== Canis lupus Glucosamine-6-phosphate isomerase (GNPDA1) ==

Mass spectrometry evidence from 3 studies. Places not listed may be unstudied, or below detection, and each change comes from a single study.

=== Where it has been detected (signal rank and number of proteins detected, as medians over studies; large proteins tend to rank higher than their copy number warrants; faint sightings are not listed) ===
- endothelial colony-forming cells	rank 1700 of 7200 (1 study)

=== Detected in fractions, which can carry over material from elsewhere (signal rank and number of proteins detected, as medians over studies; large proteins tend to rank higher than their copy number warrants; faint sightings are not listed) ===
- ileum, mucus	rank 910 of 3100 (1 study)
- jejunum, mucus	rank 1000 of 3500 (1 study)

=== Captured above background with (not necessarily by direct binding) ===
- streptavidin pull-downs of APEX2 proximity-labelled proteins from MDCK-II cells | Pals1-APEX2-EGFP with H2O2 (0 min) vs no-peroxide control | 16x (n=3)